**A8KAQ3 Sortilin, Homo sapiens**

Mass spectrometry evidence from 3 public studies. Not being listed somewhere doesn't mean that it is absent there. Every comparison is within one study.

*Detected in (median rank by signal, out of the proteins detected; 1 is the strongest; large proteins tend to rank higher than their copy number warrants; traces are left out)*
craniopharyngioma | rank 3400 of 5300 (1 study)

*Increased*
interleukin-4 (M2a polarisation) vs M-CSF-only control, in surface proteins of human monocyte-derived macrophages differentiated in culture from CD14+ blood monocytes: 2.5-fold (n=2)

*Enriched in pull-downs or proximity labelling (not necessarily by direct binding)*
TLR7 probe vs IgG control, in streptavidin pull-downs of cell-surface proximity-labelled human MEL562 melanoma cells: 10-fold (n=3)